**I79_016910 (Platelet-activating factor acetylhydrolase IB subunit alpha1), Cricetulus griseus**

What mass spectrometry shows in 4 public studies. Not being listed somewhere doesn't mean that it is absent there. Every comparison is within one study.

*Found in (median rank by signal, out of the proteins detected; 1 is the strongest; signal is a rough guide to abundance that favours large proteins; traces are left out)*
CHO-K1 cells: no. 640 of 4400 (3 studies, 620 to 1200)
CHO-K1GS cells: no. 2300 of 4700 (1 study)

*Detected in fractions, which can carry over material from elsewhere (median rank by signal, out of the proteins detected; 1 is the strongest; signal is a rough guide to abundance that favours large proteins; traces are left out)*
CHO cells, culture medium: no. 250 of 1400 (1 study)